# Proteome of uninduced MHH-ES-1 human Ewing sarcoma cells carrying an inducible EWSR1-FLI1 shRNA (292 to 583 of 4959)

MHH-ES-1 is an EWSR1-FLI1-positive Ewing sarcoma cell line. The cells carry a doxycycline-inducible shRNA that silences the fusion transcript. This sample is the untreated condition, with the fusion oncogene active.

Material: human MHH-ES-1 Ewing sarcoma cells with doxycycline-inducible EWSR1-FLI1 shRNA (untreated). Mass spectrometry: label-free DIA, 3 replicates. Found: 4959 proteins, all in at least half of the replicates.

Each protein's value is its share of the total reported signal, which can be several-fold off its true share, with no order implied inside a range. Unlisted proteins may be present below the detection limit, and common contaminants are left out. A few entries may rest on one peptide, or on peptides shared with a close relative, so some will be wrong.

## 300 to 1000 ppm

| gene | accession |
| --- | --- |
| ABCE1 | P61221 |
| ACAT1 | P24752 |
| ACAT2 | Q9BWD1 |
| ACIN1 | Q9UKV3 |
| ACLY | P53396 |
| ACOT7 | O00154 |
| ACTN1 | P12814 |
| ACTR2 | P61160 |
| ACTR3 | P61158 |
| ADAR | P55265 |
| ADH5 | P11766 |
| AHSA1 | O95433 |
| AKAP9 | Q99996 |
| ALDH1L2 | Q3SY69 |
| ALDH7A1 | P49419 |
| ALDH9A1 | P49189 |
| ANP32B | Q92688 |
| ANP32E | Q9BTT0 |
| APEX1 | P27695 |
| API5 | Q9BZZ5 |
| ARHGAP17 | Q68EM7 |
| ARHGDIA | P52565 |
| ASNS | P08243 |
| ATP1A1 | P05023 |
| ATP2A2 | P16615 |
| ATXN10 | Q9UBB4 |
| BASP1 | P80723 |
| BBS9 | Q3SYG4 |
| BSG | P35613 |
| BTF3 | P20290 |
| BUB3 | O43684 |
| CAD | P27708 |
| CALM1 | P62158 |
| CAPZA1 | P52907 |
| CAV1 | Q03135 |
| CCAR2 | Q8N163 |
| CD99 | P14209 |
| CDC5L | Q99459 |
| CDK1 | P06493 |
| CHMP4A | Q9BY43 |
| CHORDC1 | Q9UHD1 |
| CHRD | Q9H2X0 |
| CKAP5 | Q14008 |
| CKB | P12277 |
| CLIP2 | Q9UDT6 |
| CNN3 | Q15417 |
| COG6 | Q9Y2V7 |
| COPB1 | P53618 |
| COPB2 | P35606 |
| CSDE1 | O75534 |
| CTPS1 | P17812 |
| CTSD | P07339 |
| CYB5R3 | P00387 |
| DARS1 | P14868 |
| DBN1 | Q16643 |
| DDB1 | Q16531 |
| DDOST | P39656 |
| DDX1 | Q92499 |
| DDX39B | Q13838 |
| DGAT1 | O75907 |
| DNAJA1 | P31689 |
| DNAJB1 | P25685 |
| DNM1L | O00429 |
| EEF1B2 | P24534 |
| EFTUD2 | Q15029 |
| EIF2S1 | P05198 |
| EIF2S2 | P20042 |
| EIF3D | O15371 |
| EIF3E | P60228 |
| EIF3F | O00303 |
| EIF3G | O75821 |
| EIF3I | Q13347 |
| EIF3L | Q9Y262 |
| EIF4A3 | P38919 |
| EIF4G2 | P78344 |
| EIF5B | O60841 |
| ELAVL1 | Q15717 |
| ENO2 | P09104 |
| EPB41 | P11171 |
| ERLIN2 | O94905 |
| ERP29 | P30040 |
| EZR | P15311 |
| FARSB | Q9NSD9 |
| FBL | P22087 |
| FEN1 | P39748 |
| FKBP1A | P62942 |
| FLNB | O75369 |
| FNDC3A | Q9Y2H6 |
| FUBP1 | Q96AE4 |
| FUS | P35637 |
| G6PD | P11413 |
| GFM1 | Q96RP9 |
| GFPT1 | Q06210 |
| GLG1 | Q92896 |
| GLO1 | Q04760 |
| GMPS | P49915 |
| GOT2 | P00505 |
| GSTM3 | P21266 |
| GSTO1 | P78417 |
| GTF3C4 | Q9UKN8 |
| H3C1 | P68431 |
| H3C15 | Q71DI3 |
| HDGF | P51858 |
| HDLBP | Q00341 |
| HMGB3 | O15347 |
| HNRNPA0 | Q13151 |
| HNRNPDL | O14979 |
| HNRNPF | P52597 |
| HNRNPH1 | P31943 |
| HNRNPUL1 | Q9BUJ2 |
| HNRNPUL2 | Q1KMD3 |
| HP1BP3 | Q5SSJ5 |
| HSD17B10 | Q99714 |
| HSP90AB2P | Q58FF8 |
| IDH1 | O75874 |
| IFI16 | Q16666 |
| IGF2R | P11717 |
| IMMT | Q16891 |
| IPO7 | O95373 |
| KARS1 | Q15046 |
| KHDRBS1 | Q07666 |
| KIF5B | P33176 |
| KPNA2 | P52292 |
| LARP1 | Q6PKG0 |
| LMAN1 | P49257 |
| LMNB2 | Q03252 |
| LONP1 | P36776 |
| LRRC47 | Q8N1G4 |
| LRRC59 | Q96AG4 |
| LRRK2 | Q5S007 |
| MACF1 | Q9UPN3 |
| MACROH2A1 | O75367 |
| MACROH2A2 | Q9P0M6 |
| MAGEE1 | Q9HCI5 |
| MAP1B | P46821 |
| MAPRE1 | Q15691 |
| MARS1 | P56192 |
| MAT2A | P31153 |
| MCM4 | P33991 |
| MCM6 | Q14566 |
| MIF | P14174 |
| MINPP1 | Q9UNW1 |
| MKI67 | P46013 |
| MRPL16 | Q9NX20 |
| MTDH | Q86UE4 |
| MYBBP1A | Q9BQG0 |
| MYO1C | O00159 |
| NAA15 | Q9BXJ9 |
| NES | P48681 |
| NOP2 | P46087 |
| NOP56 | O00567 |
| NOP58 | Q9Y2X3 |
| NRDC | O43847 |
| NUP205 | Q92621 |
| OLA1 | Q9NTK5 |
| OTUD6B | Q8N6M0 |
| PAFAH1B1 | P43034 |
| PARK7 | Q99497 |
| PCM1 | Q15154 |
| PDIA6 | Q15084 |
| PFAS | O15067 |
| PFKP | Q01813 |
| PGLS | O95336 |
| PGM1 | P36871 |
| PPHLN1 | Q8NEY8 |
| PPP2R1A | P30153 |
| PREX1 | Q8TCU6 |
| PSMA1 | P25786 |
| PSMA2 | P25787 |
| PSMA5 | P28066 |
| PSMA6 | P60900 |
| PSMB1 | P20618 |
| PSMC2 | P35998 |
| PSMC3 | P17980 |
| PSMC4 | P43686 |
| PSMC6 | P62333 |
| PSMD1 | Q99460 |
| PSMD2 | Q13200 |
| PSME1 | Q06323 |
| PSME2 | Q9UL46 |
| PTGES3 | Q15185 |
| PUF60 | Q9UHX1 |
| RANBP1 | P43487 |
| RANGAP1 | P46060 |
| RARS1 | P54136 |
| RBBP4 | Q09028 |
| RBM14 | Q96PK6 |
| RBM8A | Q9Y5S9 |
| RCC1 | P18754 |
| RDX | P35241 |
| RHOT1 | Q8IXI2 |
| RNPEP | Q9H4A4 |
| RPA1 | P27694 |
| RPL10 | P27635 |
| RPL13A | P40429 |
| RPL18A | Q02543 |
| RPL19 | P84098 |
| RPL21 | P46778 |
| RPL24 | P83731 |
| RPL28 | P46779 |
| RPL29 | P47914 |
| RPL31 | P62899 |
| RPL32 | P62910 |
| RPL35 | P42766 |
| RPL35A | P18077 |
| RPL36 | Q9Y3U8 |
| RPLP0 | P05388 |
| RPLP1 | P05386 |
| RPN2 | P04844 |
| RPS10 | P46783 |
| RPS20 | P60866 |
| RPS23 | P62266 |
| RPS25 | P62851 |
| RRM1 | P23921 |
| RSL1D1 | O76021 |
| RTCB | Q9Y3I0 |
| RTN4 | Q9NQC3 |
| RUVBL1 | Q9Y265 |
| RUVBL2 | Q9Y230 |
| SARS1 | P49591 |
| SART3 | Q15020 |
| SCEL | O95171 |
| SCRIB | Q14160 |
| SEPTIN2 | Q15019 |
| SEPTIN7 | Q16181 |
| SEPTIN9 | Q9UHD8 |
| SET | Q01105 |
| SF3A1 | Q15459 |
| SF3B2 | Q13435 |
| SLC25A3 | Q00325 |
| SLC25A4 | P12235 |
| SLC3A2 | P08195 |
| SMC1A | Q14683 |
| SMC4 | Q9NTJ3 |
| SNRNP70 | P08621 |
| SNRPD2 | P62316 |
| SNRPD3 | P62318 |
| SNRPE | P62304 |
| SORD | Q00796 |
| SRM | P19623 |
| SRRM2 | Q9UQ35 |
| SRRT | Q9BXP5 |
| SRSF3 | P84103 |
| SRSF7 | Q16629 |
| SSRP1 | Q08945 |
| STAT1 | P42224 |
| STAU1 | O95793 |
| STMN1 | P16949 |
| STRAP | Q9Y3F4 |
| TALDO1 | P37837 |
| TARDBP | Q13148 |
| TARS1 | P26639 |
| TFRC | P02786 |
| THRAP3 | Q9Y2W1 |
| TMPO | P42166 |
| TNPO1 | Q92973 |
| TOP1 | P11387 |
| TPM3 | P06753 |
| TPR | P12270 |
| TRAM1 | Q15629 |
| TRIM25 | Q14258 |
| TRIM4 | Q9C037 |
| TSN | Q15631 |
| TTLL12 | Q14166 |
| TTN | Q8WZ42 |
| TUBA1C | Q9BQE3 |
| TUBB2A | Q13885 |
| TUBB3 | Q13509 |
| TUBB4B | P68371 |
| TUBB6 | Q9BUF5 |
| TUBB8 | Q3ZCM7 |
| TXNL1 | O43396 |
| UAP1 | Q16222 |
| UBA2 | Q9UBT2 |
| UBR4 | Q5T4S7 |
| UGGT1 | Q9NYU2 |
| UPF1 | Q92900 |
| UQCRC1 | P31930 |
| UQCRC2 | P22695 |
| USO1 | O60763 |
| USP14 | P54578 |
| USP5 | P45974 |
| UTP3 | Q9NQZ2 |
| UTRN | P46939 |
| VDAC3 | Q9Y277 |
| VPS35 | Q96QK1 |
| WARS1 | P23381 |
| XPO1 | O14980 |
| XRN2 | Q9H0D6 |
| YWHAQ | P27348 |
| ZC3H15 | Q8WU90 |
| ZMYND8 | Q9ULU4 |